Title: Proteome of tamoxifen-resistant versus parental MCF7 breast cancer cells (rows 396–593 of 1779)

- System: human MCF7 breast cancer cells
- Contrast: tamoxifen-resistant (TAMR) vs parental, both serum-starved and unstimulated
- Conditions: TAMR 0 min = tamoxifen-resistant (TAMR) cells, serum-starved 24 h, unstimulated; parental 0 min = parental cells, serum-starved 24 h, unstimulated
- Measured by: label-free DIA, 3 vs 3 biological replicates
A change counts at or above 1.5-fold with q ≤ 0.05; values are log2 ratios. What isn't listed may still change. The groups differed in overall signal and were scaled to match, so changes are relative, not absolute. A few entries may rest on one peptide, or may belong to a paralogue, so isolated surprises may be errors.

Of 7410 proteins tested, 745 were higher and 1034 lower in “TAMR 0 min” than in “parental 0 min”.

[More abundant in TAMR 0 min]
- SLC44A1 – Choline transporter-like protein 1 — +1.3
- SVIL – Supervillin — +1.3
- TAP2 – Antigen peptide transporter 2 — +1.3
- NSDHL – Sterol-4-alpha-carboxylate 3-dehydrogenase, decarboxylating — +1.3
- CKAP4 – Cytoskeleton-associated protein 4 — +1.3
- ATP6AP1 – V-type proton ATPase subunit S1 — +1.3
- CTSH – Pro-cathepsin H — +1.3
- RIDA – 2-iminobutanoate/2-iminopropanoate deaminase — +1.3
- CDCA3 – Cell division cycle-associated protein 3 — +1.3
- IFRD1 – Interferon-related developmental regulator 1 — +1.3
- ERGIC1 – Endoplasmic reticulum-Golgi intermediate compartment protein 1 — +1.3
- SLC25A46 – Mitochondrial outer membrane protein SLC25A46 — +1.3
- IRAK1 – Interleukin-1 receptor-associated kinase 1 — +1.3
- SELENBP1 – Methanethiol oxidase — +1.3
- LXN – Latexin — +1.3
- PSMB9 – Proteasome subunit beta type-9 — +1.3
- TEF – Thyrotroph embryonic factor — +1.3
- TMEM41A – Transmembrane protein 41A — +1.3
- ALAD – Delta-aminolevulinic acid dehydratase — +1.3
- AP1S3 – AP-1 complex subunit sigma-3 — +1.3
- CHN1 – N-chimaerin — +1.3
- BASP1 – Brain acid soluble protein 1 — +1.3
- RDH10 – Retinol dehydrogenase 10 — +1.3
- TPRN – Taperin — +1.3
- PHB1 – Prohibitin 1 — +1.3
- ARFGEF3 – Brefeldin A-inhibited guanine nucleotide-exchange protein 3 — +1.3
- SCCPDH – Saccharopine dehydrogenase-like oxidoreductase — +1.3
- AIF1L – Allograft inflammatory factor 1-like — +1.3
- FKBP10 – Peptidyl-prolyl cis-trans isomerase FKBP10 — +1.3
- TACC1 – Transforming acidic coiled-coil-containing protein 1 — +1.3
- ATPSCKMT – ATP synthase subunit C lysine N-methyltransferase — +1.3
- SLC39A7 – Zinc transporter SLC39A7 — +1.3
- DNM1 – Dynamin-1 — +1.3
- AGFG2 – Arf-GAP domain and FG repeat-containing protein 2 — +1.2
- FBXO2 – F-box only protein 2 — +1.2
- NNT – NAD(P) transhydrogenase, mitochondrial — +1.2
- KIAA1958 – Uncharacterized protein KIAA1958 — +1.2
- NIP7 – 60S ribosome subunit biogenesis protein NIP7 homolog — +1.2
- PXMP4 – Peroxisomal membrane protein 4 — +1.2
- TFAP2A – Transcription factor AP-2-alpha — +1.2
- SMTN – Smoothelin — +1.2
- MTCH1 – Mitochondrial carrier homolog 1 — +1.2
- OXCT1 – Succinyl-CoA:3-ketoacid coenzyme A transferase 1, mitochondrial — +1.2
- IGSF3 – Immunoglobulin superfamily member 3 — +1.2
- TAOK3 – Serine/threonine-protein kinase TAO3 — +1.2
- NXT2 – NTF2-related export protein 2 — +1.2
- C15orf61 – Uncharacterized protein C15orf61 — +1.2
- H1-4 – Histone H1.4 — +1.2
- ETFDH – Electron transfer flavoprotein-ubiquinone oxidoreductase, mitochondrial — +1.2
- MAL2 – Protein MAL2 — +1.2
- NIPSNAP3A – Protein NipSnap homolog 3A — +1.2
- SLC7A6 – Y+L amino acid transporter 2 — +1.2
- SLC6A6 – Sodium- and chloride-dependent taurine transporter — +1.2
- RGS19 – Regulator of G-protein signaling 19 — +1.2
- SDC1 – Syndecan-1 — +1.2
- MAP1S – Microtubule-associated protein 1S — +1.2
- NUSAP1 – Nucleolar and spindle-associated protein 1 — +1.2
- CTDSP1 – Carboxy-terminal domain RNA polymerase II polypeptide A small phosphatase 1 — +1.2
- TYRO3 – Tyrosine-protein kinase receptor TYRO3 — +1.2
- UGDH – UDP-glucose 6-dehydrogenase — +1.2
- PCGF1 – Polycomb group RING finger protein 1 — +1.2
- CLK1 – Dual specificity protein kinase CLK1 — +1.2
- FARP1 – FERM, ARHGEF and pleckstrin domain-containing protein 1 — +1.1
- EPB41L5 – Band 4.1-like protein 5 — +1.1
- LUZP1 – Leucine zipper protein 1 — +1.1
- VAMP7 – Vesicle-associated membrane protein 7 — +1.1
- THEM4 – Acyl-coenzyme A thioesterase THEM4 — +1.1
- GOT2 – Aspartate aminotransferase, mitochondrial — +1.1
- SLC25A5 – ADP/ATP translocase 2 — +1.1
- PDK1 – [Pyruvate dehydrogenase (acetyl-transferring)] kinase isozyme 1, mitochondrial — +1.1
- NIBAN2 – Protein Niban 2 — +1.1
- NDRG2 – Protein NDRG2 — +1.1
- CAMK1 – Calcium/calmodulin-dependent protein kinase type 1 — +1.1
- USP5 – Ubiquitin carboxyl-terminal hydrolase 5 — +1.1
- PAPSS2 – Bifunctional 3'-phosphoadenosine 5'-phosphosulfate synthase 2 — +1.1
- RAPGEF1 – Rap guanine nucleotide exchange factor 1 — +1.1
- UTRN – Utrophin — +1.1
- ARPC1A – Actin-related protein 2/3 complex subunit 1A — +1.1
- FNBP1 – Formin-binding protein 1 — +1.1
- GLB1L2 – Beta-galactosidase-1-like protein 2 — +1.1
- CDK16 – Cyclin-dependent kinase 16 — +1.1
- PLGRKT – Plasminogen receptor (KT) — +1.1
- NQO1 – NAD(P)H dehydrogenase [quinone] 1 — +1.1
- TMEM167B – Protein kish-B — +1.1
- PDP1 – [Pyruvate dehydrogenase [acetyl-transferring]]-phosphatase 1, mitochondrial — +1.1
- ATP8B1 – Phospholipid-transporting ATPase IC — +1.1
- HPDL – 4-hydroxyphenylpyruvate dioxygenase-like protein — +1.1
- TRIP10 – Cdc42-interacting protein 4 — +1.1
- POTEKP – Putative beta-actin-like protein 3 — +1.1
- VPS37B – Vacuolar protein sorting-associated protein 37B — +1.1
- UCK1 – Uridine-cytidine kinase 1 — +1.1
- TNFRSF10A – Tumor necrosis factor receptor superfamily member 10A — +1.1
- TRIM16 – Tripartite motif-containing protein 16 — +1.1
- MAGI1 – Membrane-associated guanylate kinase, WW and PDZ domain-containing protein 1 — +1.1
- PTPMT1 – Phosphatidylglycerophosphatase and protein-tyrosine phosphatase 1 — +1.1
- GNPTAB – N-acetylglucosamine-1-phosphotransferase subunits alpha/beta — +1.1
- GALNT2 – Polypeptide N-acetylgalactosaminyltransferase 2 — +1.1
- NANS – N-acetylneuraminate-9-phosphate synthase — +1.1
- NEDD4L – E3 ubiquitin-protein ligase NEDD4-like — +1.1

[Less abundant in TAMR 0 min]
- SLC25A21 – Mitochondrial 2-oxodicarboxylate carrier — -1.7
- ETHE1 – Persulfide dioxygenase ETHE1, mitochondrial — -1.7
- TYMS – Thymidylate synthase — -1.7
- SRC – Proto-oncogene tyrosine-protein kinase Src — -1.6
- MAOA – Amine oxidase [flavin-containing] A — -1.6
- IRF6 – Interferon regulatory factor 6 — -1.6
- NAB2 – NGFI-A-binding protein 2 — -1.6
- LMNTD2 – Lamin tail domain-containing protein 2 — -1.6
- FGFR4 – Fibroblast growth factor receptor 4 — -1.6
- PTGR1 – Prostaglandin reductase 1 — -1.6
- FKBP11 – Peptidyl-prolyl cis-trans isomerase FKBP11 — -1.6
- CEP78 – Centrosomal protein of 78 kDa — -1.6
- DESI2 – Deubiquitinase DESI2 — -1.6
- KCTD1 – BTB/POZ domain-containing protein KCTD1 — -1.6
- CDK4 – Cyclin-dependent kinase 4 — -1.6
- NECTIN1 – Nectin-1 — -1.6
- SAMD8 – Sphingomyelin synthase-related protein 1 — -1.6
- PLEKHA6 – Pleckstrin homology domain-containing family A member 6 — -1.6
- RHOD – Rho-related GTP-binding protein RhoD — -1.6
- ASH1L – Histone-lysine N-methyltransferase ASH1L — -1.6
- CTSD – Cathepsin D — -1.6
- DCLK1 – Serine/threonine-protein kinase DCLK1 — -1.6
- AJUBA – LIM domain-containing protein ajuba — -1.6
- SNX17 – Sorting nexin-17 — -1.6
- KCTD12 – BTB/POZ domain-containing protein KCTD12 — -1.6
- MTR – Methionine synthase — -1.6
- LIN7A – Protein lin-7 homolog A — -1.5
- NIT1 – Deaminated glutathione amidase — -1.5
- PFKFB2 – 6-phosphofructo-2-kinase/fructose-2,6-bisphosphatase 2 — -1.5
- CUEDC1 – CUE domain-containing protein 1 — -1.5
- RNF115 – E3 ubiquitin-protein ligase RNF115 — -1.5
- KLHL24 – Kelch-like protein 24 — -1.5
- RNF181 – E3 ubiquitin-protein ligase RNF181 — -1.5
- PPP2R1B – Serine/threonine-protein phosphatase 2A 65 kDa regulatory subunit A beta isoform — -1.5
- TLE1 – Transducin-like enhancer protein 1 — -1.5
- TACC2 – Transforming acidic coiled-coil-containing protein 2 — -1.5
- GPRASP2 – G-protein coupled receptor-associated sorting protein 2 — -1.5
- MPG – DNA-3-methyladenine glycosylase — -1.5
- OSBPL1A – Oxysterol-binding protein-related protein 1 — -1.5
- L1RE1 – LINE-1 retrotransposable element ORF1 protein — -1.5
- IRS1 – Insulin receptor substrate 1 — -1.5
- FDXR – NADPH:adrenodoxin oxidoreductase, mitochondrial — -1.5
- VANGL1 – Vang-like protein 1 — -1.5
- KCTD3 – BTB/POZ domain-containing protein KCTD3 — -1.5
- GPRIN1 – G protein-regulated inducer of neurite outgrowth 1 — -1.5
- CLDN3 – Claudin-3 — -1.5
- YAE1 – Protein YAE1 homolog — -1.5
- SEC24D – Protein transport protein Sec24D — -1.5
- DDAH1 – N(G),N(G)-dimethylarginine dimethylaminohydrolase 1 — -1.5
- DEPTOR – DEP domain-containing mTOR-interacting protein — -1.5
- BRAT1 – Integrator complex assembly factor BRAT1 — -1.5
- CBX2 – Chromobox protein homolog 2 — -1.4
- RHBDF2 – Inactive rhomboid protein 2 — -1.4
- SULF2 – Extracellular sulfatase Sulf-2 — -1.4
- RPS6KA3 – Ribosomal protein S6 kinase alpha-3 — -1.4
- RELL1 – RELT-like protein 1 — -1.4
- CETN3 – Centrin-3 — -1.4
- NMNAT3 – Nicotinamide/nicotinic acid mononucleotide adenylyltransferase 3 — -1.4
- TGFB1 – Transforming growth factor beta-1 proprotein — -1.4
- FEZ2 – Fasciculation and elongation protein zeta-2 — -1.4
- PJA2 – E3 ubiquitin-protein ligase Praja-2 — -1.4
- FRMD8 – FERM domain-containing protein 8 — -1.4
- JOSD2 – Josephin-2 — -1.4
- SH3BP5 – SH3 domain-binding protein 5 — -1.4
- HOMER2 – Homer protein homolog 2 — -1.4
- PARVB – Beta-parvin — -1.4
- EPHA4 – Ephrin type-A receptor 4 — -1.4
- INF2 – Inverted formin-2 — -1.4
- AMBRA1 – Activating molecule in BECN1-regulated autophagy protein 1 — -1.4
- FBXL6 – F-box/LRR-repeat protein 6 — -1.4
- SPC25 – Kinetochore protein Spc25 — -1.4
- IFI30 – Gamma-interferon-inducible lysosomal thiol reductase — -1.4
- TSR3 – 18S rRNA aminocarboxypropyltransferase — -1.4
- PEPD – Xaa-Pro dipeptidase — -1.4
- MTMR4 – Phosphatidylinositol-3,5-bisphosphate 3-phosphatase MTMR4 — -1.4
- CAD – Multifunctional protein CAD — -1.4
- SRGAP1 – SLIT-ROBO Rho GTPase-activating protein 1 — -1.4
- B3GALNT1 – UDP-GalNAc:beta-1,3-N-acetylgalactosaminyltransferase 1 — -1.4
- SLC25A18 – Mitochondrial glutamate carrier 2 — -1.3
- SLC27A3 – Long-chain fatty acid transport protein 3 — -1.3
- DBNDD1 – Dysbindin domain-containing protein 1 — -1.3
- HSPA2 – Heat shock-related 70 kDa protein 2 — -1.3
- SESTD1 – SEC14 domain and spectrin repeat-containing protein 1 — -1.3
- MPP2 – MAGUK p55 subfamily member 2 — -1.3
- PREPL – Prolyl endopeptidase-like — -1.3
- PBX1 – Pre-B-cell leukemia transcription factor 1 — -1.3
- ITGB3 – Integrin beta-3 — -1.3
- SUN2 – SUN domain-containing protein 2 — -1.3
- PDCD4 – Programmed cell death protein 4 — -1.3
- AVPI1 – Arginine vasopressin-induced protein 1 — -1.3
- CYP51A1 – Lanosterol 14-alpha demethylase — -1.3
- ELAPOR1 – Endosome/lysosome-associated apoptosis and autophagy regulator 1 — -1.3
- MLPH – Melanophilin — -1.3
- HEATR6 – HEAT repeat-containing protein 6 — -1.3
- FLNB – Filamin-B — -1.3
- BDH2 – Dehydrogenase/reductase SDR family member 6 — -1.3
- SPDEF – SAM pointed domain-containing Ets transcription factor — -1.3
- FAM83H – Protein FAM83H — -1.3
- ETNK2 – Ethanolamine kinase 2 — -1.3